# Lipids of the kidney in sedentary adult male F344 rats (reversed-phase positive-mode LC-MS) (rows 1–206 of 412)

Kidneys were collected from adult male Fischer 344 rats kept as sedentary controls in an endurance treadmill training study. The controls spent 15 minutes a day on a treadmill that did not move, matching the handling of the exercised rats. Powdered tissue was extracted with isopropanol and profiled by untargeted reversed-phase LC-MS in positive ion mode, which favours phospholipids, sphingomyelins, glycerolipids and acylcarnitines.

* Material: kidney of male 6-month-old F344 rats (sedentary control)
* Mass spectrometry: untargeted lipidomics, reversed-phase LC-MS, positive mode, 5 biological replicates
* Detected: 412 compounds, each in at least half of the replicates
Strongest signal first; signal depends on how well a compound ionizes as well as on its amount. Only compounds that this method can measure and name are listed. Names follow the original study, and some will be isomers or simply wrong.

1. PC 36:4
2. PC 38:4
3. TG 16:0_18:1_18:2
4. PC 34:1
5. PC 34:2
6. TG 16:1_18:1_18:2
7. PC 32:0
8. SM 34:1;O2
9. TG 50:2
10. PC 36:2
11. TG 18:1_18:2_18:2
12. TG 18:1_18:1_18:2
13. TG 16:0_18:1_18:1
14. PE 18:0_20:4
15. SM 42:1;O2
16. PC 38:6
17. TG 16:0_16:0_18:1
18. SM 42:2;O2
19. TG 54:3
20. PC 38:5
21. PC O-36:5
22. PC 36:3
23. TG 52:2
24. TG 54:2
25. TG 50:3
26. PC 36:1
27. TG 52:1
28. Carnitine
29. TG 54:6
30. PE 36:4
31. PE O-16:1/20:4
32. PE 18:1_20:4
33. PE O-18:1/20:4
34. CAR 2:0
35. LPC 18:0
36. SM 40:1;O2
37. PC 34:0
38. PS 18:0_20:4
39. TG 56:6
40. PC 40:6
41. TG 52:3
42. Glycerophosphocholine
43. TG 54:1
44. TG 16:1_18:2_18:2
45. PE O-18:2/20:4 or PE O-16:1/22:5
46. TG 54:5
47. TG 56:7
48. LPC 16:0
49. TG 14:0_16:0_18:2 or TG 14:0_16:1_18:1
50. TG 16:0_18:2_18:3
51. TG 48:1
52. TG 16:1_16:1_18:2
53. PC 38:3
54. PC 37:4
55. SM 42:3;O2
56. TG 56:4
57. CoQ9H2
58. TG 16:0_16:0_16:0 or TG 14:0_16:0_18:0
59. TG 56:3
60. Coenzyme Q9
61. TG 16:0_18:2_20:4
62. SM 42:0;O2
63. TG 16:0_18:1_22:4
64. PE 38:6
65. PC O-36:4
66. PC 32:1
67. PE 18:0_18:2
68. TG 51:3
69. TG 53:2
70. PE O-16:1/22:6
71. PE 36:3
72. TG 16:0_16:0_18:0
73. PC O-38:5
74. PC 40:8
75. PE 34:2
76. PC 36:5
77. TG 51:2
78. PC 40:5
79. Cer 18:1;O2/24:0
80. TG 18:0_18:1_22:6
81. PC 31:0
82. TG 51:1
83. SM 38:1;O2
84. TG 58:6
85. SM 34:2;O2
86. SM 36:1;O2
87. SM 40:2;O2
88. PC 30:0
89. TG 52:4
90. SM 41:1;O2
91. TG 18:2_18:2_18:3
92. PI 18:0_20:4
93. SM 34:0;O2
94. TG 53:4
95. TG 49:2
96. TG 56:2
97. TG 15:0_16:0_18:0 or TG 16:0_16:0_17:1 or TG 16:0_16:1_17:0
98. PC O-34:1
99. TG 16:0_16:0_22:6
100. PC O-34:2
101. PE 34:1
102. TG 48:3
103. TG 55:3
104. TG 18:2_18:2_22:4
105. DG 18:0_20:4
106. PC 33:1
107. SM 35:1;O2
108. PC 35:1
109. PC 40:4
110. TG 16:0_18:1_22:6
111. TG 16:0_18:2_22:6
112. PE 18:0_22:4
113. PC 40:7
114. TG 53:3
115. PC 35:2
116. PC 34:3
117. PC O-32:1
118. TG 18:2_18:2_20:4
119. PE 18:0_20:3
120. CAR 16:0
121. CoQ10H2
122. TG 16:0_16:0_20:0
123. TG 55:4
124. TG 51:4
125. TG 53:1
126. TG 12:0_16:0_18:1 or TG 10:0_18:0_18:1 or TG 14:0_16:0_16:1
127. PC O-38:6
128. TG 46:2
129. PC 33:0
130. TG 58:9
131. PC 35:4
132. CAR 18:0;O
133. PC O-32:0
134. CAR 20:4
135. Cer 18:2;O2/24:0
136. CAR 18:1
137. PE O-16:1/22:4
138. TG 55:2
139. CAR 3:0
140. PC 38:2
141. TG 58:3
142. TG 58:5
143. PC 37:6
144. TG 54:4
145. PE O-16:1/18:1 or PE O-18:2/16:0
146. DG 16:0_18:2
147. CAR 18:0
148. TG 58:8
149. DG 16:0_20:4
150. CAR 4:0
151. TG 52:6
152. PC O-38:7
153. TG 56:1
154. Coenzyme Q10
155. SM 38:0;O3
156. TG 54:7
157. TG 17:1_18:2_18:2
158. PE 36:1
159. SM 44:2;O2
160. LPC 20:4
161. PC 39:4
162. PE 40:6
163. PE O-18:1/22:6
164. LPC 18:1
165. TG 14:0_16:0_16:0 or TG 12:0_16:0_18:0
166. PE O-37:5
167. PC O-36:1
168. LPC 18:2
169. PE O-18:2/22:6
170. PE O-36:4
171. TG 58:2
172. PE O-18:1/22:4
173. SM 41:2;O2
174. PC 36:0
175. TG 55:5
176. PC O-38:4
177. SM 43:1;O2
178. TG 16:0_18:0_22:6
179. PE O-18:2/18:1
180. PS 40:7
181. PS 36:2
182. TG 58:10
183. CAR 18:1;O
184. PC 34:4
185. DG 18:1_18:2
186. CAR 18:2
187. TG 38:2
188. TG 16:0_16:0_17:0 or TG 15:0_16:0_18:0 or TG 14:0_16:0_19:0
189. PE 36:5
190. PE 40:7
191. TG 60:3
192. DG 16:0_18:1
193. TG 49:3
194. SM 36:2;O2
195. PC 41:3
196. TG 10:0_18:1_18:2 or TG 12:0_16:1_18:2
197. SM 33:1;O2
198. TG 10:0_16:1_18:1
199. Cholesterol
200. PE O-38:4
201. TG 60:4
202. TG 58:4
203. PC 32:2
204. PE O-18:1/18:1
205. PC 37:2
206. TG 4:0_16:0_18:1

Phosphatidylcholines such as PC 36:4 and PC 38:4 are the strongest signals, along with very-long-chain sphingomyelins (SM 42:1, 42:2) and the arachidonate-containing PE 18:0_20:4. Triglycerides rank high and may partly come from fat adhering to the organ. Free carnitine and acetylcarnitine are also prominent, and CoQ9 is the main ubiquinone, as usual in rats.